# Homo sapiens KATNAL2 – Katanin p60 ATPase-containing subunit A-like 2

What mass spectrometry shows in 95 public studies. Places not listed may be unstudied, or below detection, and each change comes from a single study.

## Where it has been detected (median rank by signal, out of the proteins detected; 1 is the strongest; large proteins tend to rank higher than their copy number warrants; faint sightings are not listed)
• H441 cells [rank 120 of 7700 (2 studies, 100 to 140)]
• iPSC-derived neurons [rank 200 of 6900 (3 studies, 94 to 2400)]
• lymphoma cell lines [rank 240 of 9100 (1 study)]
• A375R cells [rank 290 of 5600 (1 study)]
• PC-3 cells [rank 440 of 7200 (4 studies, 340 to 1500)]
• aortic valve [rank 340 of 3800 (1 study)]
• glioma stem cells [rank 510 of 8500 (2 studies, 380 to 650)]
• nasal epithelium ALI culture [rank 440 of 4300 (1 study)]
• HFF-1 cells (Homo sapiens with Monkeypox virus) [rank 380 of 3000 (1 study)]
• nasal epithelium ALI culture (Homo sapiens with Severe acute respiratory syndrome coronavirus 2) [rank 450 of 4300 (1 study)]
• iPSC-derived neural stem cells (Homo sapiens with Dengue virus) [rank 280 of 1500 (1 study)]
• iPSC-derived neural stem cells [rank 300 of 1500 (1 study)]
• chorionic villi [rank 310 of 1500 (1 study)]
• NCI-H1975 cells [rank 740 of 7900 (1 study)]
• U-87 MG cells [rank 780 of 7900 (2 studies, 300 to 1300)]
• SW1990 cells [rank 750 of 7000 (1 study)]
• amygdala [rank 390 of 1700 (1 study)]
• epithelial cells [rank 510 of 2900 (1 study)]
• 22Rv1 cells [rank 740 of 6000 (3 studies, 300 to 3000)]
• tear fluid [rank 490 of 2400 (2 studies, 360 to 630)]
• GAMG cells [rank 930 of 7400 (1 study)]
• SK-MEL-2 cells [rank 1100 of 8000 (1 study)]
• NCI-H2030 cells [rank 1100 of 7900 (1 study)]
• MV4-11 cells [rank 970 of 5900 (2 studies, 460 to 1500)]
• A2780 cells [rank 1100 of 7300 (1 study)]
• UPMM2 cells [rank 760 of 3000 (1 study)]
• BLM cells [rank 1200 of 7700 (1 study)]
• cerebral organoids [rank 1200 of 7500 (3 studies, 270 to 3600)]
• UPMD2 cells [rank 800 of 3200 (1 study)]
• HPAC cells [rank 1100 of 6100 (1 study)]
• activated CD4+ T cells [rank 840 of 3400 (1 study)]
• LPS141 cells [rank 1300 of 8200 (1 study)]
• UPMM3 cells [rank 890 of 3200 (1 study)]
• microglia [rank 1400 of 7200 (1 study)]
• nasal secretions [rank 630 of 1400 (1 study)]
• VCaP cells [rank 1400 of 6300 (2 studies, 1200 to 1600)]
• HFF-1 cells [rank 1400 of 5400 (3 studies, 340 to 2300)]
• ChiPS4 cells [rank 1200 of 3900 (1 study)]
• NT2-D1 cells [rank 1400 of 4800 (1 study)]
• LS1034 cells [rank 1700 of 7900 (1 study)]
• left ventricle [rank 1300 of 4300 (3 studies, 410 to 1700)]
• SU.86.86 cells [rank 1800 of 7900 (1 study)]
• iPSC-derived neural stem cells (Homo sapiens with Zika virus) [rank 810 of 1500 (1 study)]
• HSMM-C3 cells [rank 1400 of 4100 (1 study)]
• RD cells [rank 1500 of 5100 (1 study)]
• kidney cortex [rank 1200 of 3100 (1 study)]
• peripheral blood leukemia cells [rank 1600 of 5500 (1 study)]
• SK-N-BE(2) cells [rank 1700 of 5700 (2 studies, 1200 to 2100)]
• CD34+ bone marrow cells [rank 1500 of 4100 (1 study)]
• SK-MEL-147 cells [rank 2100 of 8000 (1 study)]
• peripheral blood AML blasts [rank 1700 of 5500 (1 study)]
• AML blasts [rank 1700 of 5000 (1 study)]
• RPMI 8226 cells [rank 940 of 1600 (1 study)]
• ovarian tumor [rank 2000 of 6400 (1 study)]
• U251 cells [rank 1800 of 5400 (1 study)]
• iPSC-derived dopaminergic neurons [rank 2300 of 8800 (1 study)]
• SW1463 cells [rank 2300 of 8600 (1 study)]
• duodenum [rank 970 of 1500 (1 study)]
• decidua [rank 1100 of 1900 (1 study)]
• COR-L24 cells [rank 2500 of 8500 (1 study)]
• testis [rank 1200 of 2000 (1 study)]
• right ventricle myocardium [rank 1400 of 2600 (1 study)]
• bone marrow mesenchymal stromal cells [rank 2100 of 5800 (1 study)]
• MIA PaCa-2 cells [rank 2100 of 6100 (3 studies, 990 to 3700)]
• intestinal organoid monolayers [rank 2200 of 6300 (1 study)]
• intestinal organoid monolayers (Homo sapiens with microbial community) [rank 2200 of 6300 (1 study)]
• synovial fibroblasts [rank 2200 of 6000 (1 study)]
• RH36 cells [rank 1800 of 4300 (1 study)]
• TT cells [rank 2700 of 8100 (1 study)]
• macrophages [rank 1800 of 3900 (1 study)]
• germinal vesicle oocytes [rank 2300 of 6000 (1 study)]
• hepatocyte spheroids [rank 1800 of 3400 (2 studies, 1300 to 2300)]
• KYSE-270 cells [rank 2800 of 8300 (1 study)]
• pancreatic tumor [rank 2700 of 7600 (1 study)]
• AsPC-1 cells [rank 2700 of 6700 (1 study)]
• left atrium [rank 2400 of 5300 (1 study)]
• cultured cancer cells [rank 3400 of 8300 (1 study)]
• WaGa cells (Homo sapiens with Merkel cell polyomavirus) [rank 2400 of 4200 (1 study)]
• keratinocytes [rank 2500 of 4300 (1 study)]
• OCI-Ly1 cells [rank 4500 of 7900 (1 study)]
• blastocyst [rank 4000 of 5800 (1 study)]
• TEX cells [rank 4500 of 6800 (1 study)]

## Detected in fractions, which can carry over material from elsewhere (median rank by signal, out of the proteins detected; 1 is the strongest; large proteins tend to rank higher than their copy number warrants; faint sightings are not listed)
• PC-3 cells, extracellular vesicles [rank 110 of 3600 (1 study)]
• LNCaP cells, extracellular vesicles [rank 220 of 3800 (1 study)]
• cerebral organoids, extracellular vesicles [rank 200 of 1300 (1 study)]
• LS1034 cells, culture medium [rank 500 of 5700 (1 study)]
• blood plasma, extracellular vesicles [rank 430 of 2700 (2 studies, 290 to 570)]
• SW480 cells, culture medium [rank 760 of 5100 (1 study)]
• PANC-1 cells, extracellular vesicles [rank 630 of 2500 (1 study)]
• BEAS-2B cells, cytoplasm [rank 910 of 3800 (1 study)]
• HEK293 cells, soluble fraction [rank 1100 of 4200 (1 study)]
• LAPC-4 cells, extracellular vesicles [rank 1300 of 5600 (1 study)]

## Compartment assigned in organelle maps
• cytosol, including cytoskeleton [HCC827 cells, NCI-H322 cells, U251 cells]
• cytoplasm [MRC-5 cells, fibroblasts]

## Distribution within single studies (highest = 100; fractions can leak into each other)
• BT-549 cells 100, HCC70 cells 93, HCC1187 cells 79, SK-BR-3 cells 77, down to HCC1569 cells 48
• SU.86.86 cells 100, COR-L24 cells 55, TT cells 49, KYSE-270 cells 46
• K562 cells 100, NCI-H1975 cells 98, A431 cells 90, MCF7 cells 80, down to SK-MEL-147 cells 23
• SW1990 cells 100, HPAC cells 58, PANC-1 cells 19, AsPC-1 cells 17, down to MIA PaCa-2 cells 4

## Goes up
• day 15 of differentiation vs day 0, wild type [human LUHMES cells differentiated towards neurons in culture]: 1.7x (n=3)
• palbociclib alone (enlarged) vs palbociclib plus Torin1 for 6 days [human RPE1 cells arrested in G1 with palbociclib]: 1.3x (n=3)

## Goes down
• CR-1-31-B (10 nM, 36 h) vs DMSO [BRAF-inhibitor-resistant human A375R melanoma cells selected with PLX4032]: 1.6x (n=4)
• day 1 vs day 0 of neuronal differentiation [H9 human embryonic stem cells differentiating into induced neurons by NGN2 induction]: 1.6x (n=2)
• day 2 vs day 0 of neuronal differentiation [H9 human embryonic stem cells differentiating into induced neurons by NGN2 induction]: 1.6x (n=2)
• day 4 vs day 0 of neuronal differentiation [H9 human embryonic stem cells differentiating into induced neurons by NGN2 induction]: 2.3x (n=2)
• day 6 vs day 0 of neuronal differentiation [H9 human embryonic stem cells differentiating into induced neurons by NGN2 induction]: 2.1x (n=2); this study has 3 more such comparisons
• passage 0 vs day 17 of differentiation [human induced pluripotent stem cells differentiated into keratinocytes in culture]: 2x (n=5)
• Sertoli cell only syndrome vs obstructive azoospermia with normal spermatogenesis [formalin-fixed paraffin-embedded testis biopsies from men with azoospermia]: 1.7x (n=9)

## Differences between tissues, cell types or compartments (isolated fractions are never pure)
• density fraction 4 (endo-lysosomal-enriched EVs) vs fraction 1 (plasma membrane-enriched EVs) [extracellular vesicles isolated by density gradient from postmortem brain tissue of individuals with Alzheimer's disease]: 2.4x lower (n=8)
• density fraction 7 (mitochondria-enriched EVs) vs fraction 4 (endo-lysosomal-enriched EVs) [extracellular vesicles isolated by density gradient from postmortem brain tissue of individuals with Alzheimer's disease]: 2.2x lower (n=8)
• nucleus vs cytosol, resting cells [Homo sapiens CD4+ T cells]: 2.4x lower (n=3)
• 100,000 g pellet vs 10,000 g pellet [extracellular vesicles from conditioned medium of human Jurkat cells]: 3.4x higher (n=3)
• nucleus vs whole cell input [human neural stem cells]: 2.9x lower (n=4)